**HAL21 3'(2'),5'-bisphosphate nucleotidase 1 in Candida albicans [P0CY20]**

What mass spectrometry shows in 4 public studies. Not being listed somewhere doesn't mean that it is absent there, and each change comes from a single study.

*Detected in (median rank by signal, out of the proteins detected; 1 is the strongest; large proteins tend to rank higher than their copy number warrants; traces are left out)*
  cultured cells: rank 1400 of 3600 (3 studies, 960 to 2200)
  bone marrow-derived macrophages (Mus musculus with Candida albicans): rank 5900 of 9300 (1 study)

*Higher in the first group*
  Candida albicans cells; 60 min copper stress vs before copper, wild type: 1.6x (n=2)